## MINPP1 Multiple inositol polyphosphate phosphatase 1 in Homo sapiens (entries 1 to 207 of 623)

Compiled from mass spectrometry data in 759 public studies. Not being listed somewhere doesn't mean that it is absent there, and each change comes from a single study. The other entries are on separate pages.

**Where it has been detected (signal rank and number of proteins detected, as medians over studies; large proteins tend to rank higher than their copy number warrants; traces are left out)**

- surgical drain fluid | no. 310 of 1700 (1 study)
- semen | no. 320 of 1300 (2 studies, 230 to 420)
- amniotic fluid | no. 500 of 1700 (2 studies, 390 to 610)
- seminal plasma | no. 340 of 780 (1 study)
- vitreous humor | no. 320 of 640 (3 studies, 190 to 340)
- iPSC-derived endothelial cells | no. 1000 of 6700 (1 study)
- inner annulus fibrosus | no. 400 of 970 (1 study)
- carotid artery | no. 610 of 2200 (1 study)
- IMR-90 cells | no. 1200 of 7500 (1 study)
- NP/inner annulus fibrosus | no. 440 of 990 (1 study)
- blood plasma | no. 340 of 590 (13 studies, middle half 290 to 370)
- BT40 cells | no. 970 of 4600 (1 study)
- NCI-H929 cells | no. 1300 of 8500 (1 study)
- blood serum | no. 310 of 450 (5 studies, 240 to 920)
- cerebrospinal fluid | no. 450 of 930 (18 studies, middle half 380 to 540)
- cholangiocytes | no. 1300 of 7500 (1 study)
- subcutaneous adipose tissue | no. 930 of 3900 (1 study)
- aqueous humor | no. 420 of 780 (5 studies, 320 to 460)
- QH cells | no. 950 of 3500 (1 study)
- drain fluid | no. 630 of 1500 (1 study)
- hESC-derived organoids | no. 1400 of 7200 (1 study)
- temporal artery | no. 1100 of 4200 (1 study)
- pancreatic islets | no. 1400 of 6900 (1 study)
- occipital artery | no. 1100 of 4200 (1 study)
- DKFZ-BT40 cells | no. 1300 of 5600 (1 study)
- choroid plexus organoids | no. 1400 of 6300 (1 study)
- follicular fluid | no. 560 of 980 (1 study)
- HFFF2 cells (Homo sapiens with Human betaherpesvirus 5) | no. 1500 of 6800 (1 study)
- blood outgrowth endothelial cells | no. 1700 of 8300 (1 study)
- blood | no. 1100 of 3400 (1 study)
- UT-7 cells | no. 1400 of 5900 (1 study)
- HMC3 cells | no. 1600 of 8100 (2 studies, 790 to 2500)
- hTERT RPE-1 cells | no. 1500 of 7100 (3 studies, 1500 to 2000)
- BJ fibroblasts | no. 920 of 2500 (1 study)
- nucleus pulposus | no. 540 of 830 (1 study)
- astrocytes (Homo sapiens with Human immunodeficiency virus 1 with Severe acute respiratory syndrome coronavirus 2) | no. 1400 of 5600 (1 study)
- kidney tubules | no. 1300 of 5000 (1 study)
- MRC-5 cells | no. 1500 of 5900 (1 study)
- astrocytes (Homo sapiens with Severe acute respiratory syndrome coronavirus 2) | no. 1400 of 5600 (1 study)
- bone marrow mesenchymal progenitor cells | no. 1100 of 3500 (1 study)
- 2-cell embryo | no. 1500 of 6100 (1 study)
- MRC-5 cells (Homo sapiens with Simian adenovirus Y25 with Severe acute respiratory syndrome coronavirus 2) | no. 1500 of 5900 (1 study)
- aortic endothelial cells | no. 1800 of 8600 (1 study)
- aortic valve | no. 1200 of 3800 (1 study)
- SW1710 cells | no. 1000 of 2500 (1 study)
- N/TERT-1 keratinocytes | no. 1600 of 6900 (1 study)
- HFFF2 cells | no. 1600 of 6700 (1 study)
- articular chondrocytes | no. 1700 of 7200 (1 study)
- tear fluid | no. 1100 of 3000 (5 studies, 410 to 2000)
- cardiac endothelial cells | no. 1800 of 8400 (1 study)
- exocrine pancreas | no. 1700 of 6700 (1 study)
- kidney endothelial cells | no. 1900 of 8500 (1 study)
- LM2 cells | no. 1700 of 7400 (1 study)
- liver endothelial cells | no. 1900 of 8400 (1 study)
- infected red blood cells (Plasmodium falciparum with Homo sapiens) | no. 900 of 1900 (1 study)
- germinal vesicle oocytes | no. 1600 of 6000 (1 study)
- cancer-associated fibroblasts | no. 1700 of 6700 (2 studies, 1500 to 1900)
- urine | no. 1000 of 2200 (3 studies, 760 to 1200)
- HUVEC | no. 1800 of 7500 (4 studies, 940 to 2900)
- lung endothelial cells | no. 2000 of 8500 (1 study)
- MelJuSo cells | no. 1800 of 6700 (1 study)
- mesenchymal stem cells | no. 1700 of 6300 (3 studies, 1600 to 1900)
- SK-N-SH cells (Homo sapiens with Severe acute respiratory syndrome coronavirus 2) | no. 1500 of 4600 (1 study)
- TT cells | no. 2000 of 8100 (1 study)
- brain endothelial cells | no. 2000 of 8500 (1 study)
- Tig120 fibroblasts | no. 1300 of 3500 (1 study)
- SCC-25 cells | no. 1300 of 3300 (1 study)
- iPSC-derived neural cells | no. 2000 of 8300 (1 study)
- HBLAK cells | no. 1100 of 2400 (1 study)
- Flp-In 293 cells | no. 2000 of 7700 (1 study)
- SH-SY5Y cells | no. 2000 of 7500 (12 studies, middle half 1700 to 2200)
- HepG2 cells | no. 1800 of 6400 (18 studies, middle half 1500 to 2500)
- HCT-15 cells | no. 1700 of 5400 (1 study)
- diffuse intrinsic pontine glioma cells | no. 1300 of 3300 (1 study)
- adrenal gland | no. 1900 of 6900 (2 studies, 1100 to 2800)
- hematopoietic stem cells | no. 1400 of 3500 (1 study)
- fibroblasts | no. 1900 of 6800 (5 studies, 1700 to 2700)
- fibroblasts (Homo sapiens with Human betaherpesvirus 5) | no. 2000 of 6900 (1 study)
- VM-Cub-1 cells | no. 1200 of 2400 (1 study)
- blastocyst | no. 1800 of 5800 (1 study)
- coronary artery endothelial cells | no. 1600 of 4700 (3 studies, 1000 to 2600)
- valve interstitial cells | no. 2100 of 7600 (1 study)
- cardiac fibroblasts | no. 1500 of 3900 (1 study)
- OV231 cells | no. 2100 of 7200 (1 study)
- outer annulus fibrosus | no. 950 of 1500 (1 study)
- A549-hACE2 cells | no. 2000 of 6700 (1 study)
- vertebra bone marrow | no. 1800 of 5400 (1 study)
- A549 cells (Homo sapiens with Simian adenovirus Y25 with Severe acute respiratory syndrome coronavirus 2) | no. 2000 of 6400 (1 study)
- colon cancer cells | no. 1900 of 6100 (1 study)
- BE(2)-C cells | no. 2200 of 7400 (1 study)
- dental pulp stem cells | no. 1700 of 4400 (1 study)
- iPSC-derived cardiomyocytes | no. 2000 of 6400 (4 studies, 1500 to 3600)
- A549-hACE2 cells (Homo sapiens with Severe acute respiratory syndrome coronavirus 2) | no. 2100 of 6700 (1 study)
- RD cells (Homo sapiens with Enterovirus A71) | no. 1300 of 2600 (1 study)
- intestine | no. 1300 of 2600 (1 study)
- iPSC-derived neuronal cells | no. 2300 of 7600 (1 study)
- stem cell-derived islets | no. 1800 of 4700 (1 study)
- PEO1 cells | no. 2100 of 6300 (1 study)
- BT12 cells | no. 1300 of 2400 (1 study)
- pelvis bone marrow | no. 1900 of 5500 (1 study)
- prostate cancer cells | no. 2400 of 8400 (2 studies, 2300 to 2500)
- proximal tubular epithelial cells | no. 2100 of 6400 (1 study)
- dermal microvascular endothelial cells | no. 2200 of 6700 (2 studies, 1200 to 3100)
- RPE1 cells | no. 1600 of 3800 (4 studies, 1400 to 2000)
- cervical squamous cell carcinoma cells | no. 2100 of 6300 (1 study)
- RD cells | no. 2300 of 7700 (2 studies, 2100 to 2500)
- pancreatic duct-like organoids | no. 1900 of 5200 (2 studies)
- OPM-2 cells | no. 2400 of 8100 (1 study)
- KM12 cells | no. 2200 of 6700 (1 study)
- iPSC-derived astrocytes | no. 2200 of 6800 (4 studies, 710 to 3100)
- skin fibroblasts | no. 1800 of 4500 (3 studies, 1200 to 2400)
- brain organoids (Homo sapiens with Oropouche virus) | no. 2000 of 5200 (1 study)
- aortic smooth muscle cells | no. 2000 of 5300 (1 study)
- iPSC-derived podocytes | no. 1600 of 3400 (1 study)
- myoblasts | no. 1600 of 3400 (1 study)
- astrocytes | no. 1900 of 4800 (2 studies, 1500 to 2300)
- lentoid bodies | no. 2600 of 8700 (1 study)
- JJN-3 cells | no. 2600 of 8400 (1 study)
- granulosa cells | no. 1800 of 4000 (4 studies, 1700 to 2400)
- dermal fibroblasts | no. 2100 of 5700 (8 studies, middle half 1600 to 2400)
- GSC456 glioblastoma stem cells | no. 2400 of 7000 (1 study)
- kidney tubular epithelial cells | no. 2700 of 9200 (1 study)
- MEG-01 cells | no. 2400 of 7300 (2 studies, 1400 to 3500)
- Huh7 cells (Homo sapiens with SARS coronavirus) | no. 2300 of 6500 (1 study)
- NB1 cells | no. 2600 of 8300 (2 studies, 1800 to 3400)
- A-498 cells | no. 2400 of 7400 (1 study)
- SCaBER cells | no. 2100 of 5400 (1 study)
- KYSE-270 cells | no. 2600 of 8300 (1 study)
- 1411H cells | no. 1300 of 2100 (1 study)
- HFF-1 cells | no. 2400 of 7200 (2 studies, 1800 to 3100)
- bone marrow reticulocytes | no. 1200 of 1700 (1 study)
- neural progenitor cells | no. 2400 of 7300 (3 studies, 2100 to 3400)
- A549 cells (Homo sapiens with Human adenovirus C serotype 5) | no. 2200 of 5600 (1 study)
- HMy2.C1R cells | no. 2500 of 7700 (1 study)
- DKFZ-BT66 cells | no. 2200 of 5700 (1 study)
- DU145 cells | no. 2300 of 6200 (2 studies, 2000 to 2600)
- mammary epithelial and breast cancer cell lines | no. 1900 of 4300 (1 study)
- Ishikawa cells | no. 2100 of 5400 (2 studies, 2100 to 2200)
- pericytes | no. 2400 of 6500 (1 study)
- intestinal organoid monolayers (Homo sapiens with microbial community) | no. 2300 of 6300 (1 study)
- pelvis | no. 2200 of 5400 (1 study)
- PSN1 cells | no. 2800 of 8900 (1 study)
- differentiated neural progenitor cells | no. 2300 of 5900 (1 study)
- cardiac microtissue | no. 1700 of 3300 (1 study)
- THP-1 macrophages (Homo sapiens with Vaccinia virus) | no. 2500 of 7200 (1 study)
- NCI-H660 cells | no. 2900 of 9500 (1 study)
- Hs 578T cells | no. 2200 of 5600 (2 studies, 720 to 3800)
- pericytes (Homo sapiens with Severe acute respiratory syndrome coronavirus 2) | no. 2400 of 6500 (1 study)
- soleus muscle | no. 2300 of 5800 (1 study)
- OVCAR-3 cells | no. 2800 of 8700 (2 studies, 1600 to 4000)
- 1BR3-hTERT cells | no. 2600 of 7400 (1 study)
- renal proximal tubular epithelial cells (Homo sapiens with BK polyomavirus) | no. 2600 of 7500 (1 study)
- double-positive cells | no. 2300 of 5800 (1 study)
- iPSC-derived cardioids | no. 2000 of 4600 (1 study)
- iPSC-derived dopaminergic neurons | no. 2800 of 8800 (1 study)
- pericytes (Homo sapiens with Human immunodeficiency virus 1 with Severe acute respiratory syndrome coronavirus 2) | no. 2500 of 6500 (1 study)
- EBC-1 cells | no. 2200 of 5000 (2 studies, 1200 to 3100)
- COR-L24 cells | no. 2800 of 8500 (1 study)
- renal proximal tubular epithelial cells | no. 2700 of 7500 (1 study)
- Panc-1 cells | no. 2500 of 6600 (5 studies, 2100 to 4200)
- OE33 cells | no. 1900 of 3700 (1 study)
- HEK293 Flp-In cells | no. 2800 of 8400 (1 study)
- NCI-H1568 cells | no. 2600 of 7200 (1 study)
- MDA-MB-231-LM2 cells | no. 2300 of 5600 (1 study)
- foreskin fibroblasts | no. 2600 of 7200 (1 study)
- colorectal tumor | no. 2800 of 8000 (2 studies, 1700 to 3900)
- A431 cells | no. 2800 of 7900 (3 studies, 2600 to 3500)
- Flp-In T-REx 293 cells | no. 2800 of 8300 (1 study)
- HT-1080 cells | no. 2900 of 8500 (2 studies)
- Huh7 cells | no. 2700 of 7500 (8 studies, middle half 2000 to 3100)
- HT-29 cells | no. 2900 of 8300 (4 studies, 2700 to 4400)
- HSC-6 cells | no. 1800 of 3200 (1 study)
- meninges | no. 1800 of 3100 (1 study)
- SK-N-SH cells | no. 1800 of 3300 (1 study)
- bone marrow stromal stem cells | no. 1900 of 3700 (1 study)
- HAP1 cells | no. 2700 of 7100 (11 studies, middle half 2100 to 3200)
- bladder cancer cell lines | no. 2200 of 4900 (1 study)
- glioblastoma cells | no. 2600 of 6800 (4 studies, 1800 to 3200)
- DLD-1 cells | no. 2400 of 5600 (6 studies, 1900 to 3000)
- myoblasts (Homo sapiens with Zika virus) | no. 1800 of 3300 (1 study)
- placenta barrier model | no. 2700 of 7000 (1 study)
- hepatic stellate cells | no. 2600 of 6400 (1 study)
- skeletal muscle myotubes | no. 1900 of 3600 (1 study)
- endothelial colony forming cells | no. 2900 of 8300 (1 study)
- osteoblasts | no. 2700 of 7100 (1 study)
- induced neurons | no. 2800 of 7600 (3 studies, 2400 to 3800)
- A549 cells | no. 2600 of 6700 (20 studies, middle half 2100 to 3100)
- fibroblasts (Homo sapiens with Murine respirovirus) | no. 2800 of 7300 (1 study)
- iPS cells | no. 2700 of 7100 (2 studies, 2500 to 3000)
- vertebra | no. 2500 of 5700 (1 study)
- skull | no. 2100 of 4200 (2 studies, 1700 to 2500)
- cytotrophoblast progenitor cells | no. 1800 of 2900 (1 study)
- TEX cells | no. 2700 of 6800 (1 study)
- SET-2 cells | no. 2500 of 5900 (1 study)
- HEK293T cells | no. 2600 of 6300 (28 studies, middle half 2000 to 3300)
- HFFF-TERT fibroblasts (Homo sapiens with Human betaherpesvirus 5) | no. 2700 of 7000 (2 studies, 1900 to 3600)
- MDA-MB-415 cells | no. 2100 of 4000 (1 study)
- A549 cells (Homo sapiens with Influenza A virus) | no. 3000 of 8600 (3 studies, 2200 to 3700)
- osteosarcoma cells | no. 2800 of 7100 (1 study)
- VL-17A cells | no. 2600 of 6100 (1 study)
- A2780 cells | no. 2800 of 7300 (3 studies, 2800 to 3600)
- LNCaP cells | no. 2600 of 6400 (4 studies, 1600 to 3800)
- neural stem cells | no. 3000 of 8400 (2 studies, 2600 to 3400)
- K029A cells | no. 2700 of 6600 (1 study)
- Huh7 cells (Homo sapiens with MERS coronavirus) | no. 2800 of 6900 (1 study)
- PC-3 cells | no. 2800 of 6900 (5 studies, 1700 to 3900)
- giant cell tumor of bone cells | no. 2800 of 7000 (1 study)